Adipor1 Adiponectin receptor 1 in Rattus norvegicus [G3V6I6]

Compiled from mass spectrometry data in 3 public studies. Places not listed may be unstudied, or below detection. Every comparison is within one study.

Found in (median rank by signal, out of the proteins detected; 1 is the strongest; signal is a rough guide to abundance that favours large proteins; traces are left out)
- neurointermediate lobe of pituitary  #4300 of 7000 (1 study)
- cultured neuronal cells  #4400 of 6300 (1 study)

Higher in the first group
- membrane-enriched fraction of rat L6 myoblast cell line differentiated into myotubes | 7-day myotubes vs undifferentiated myoblasts | 1.8x (n=3)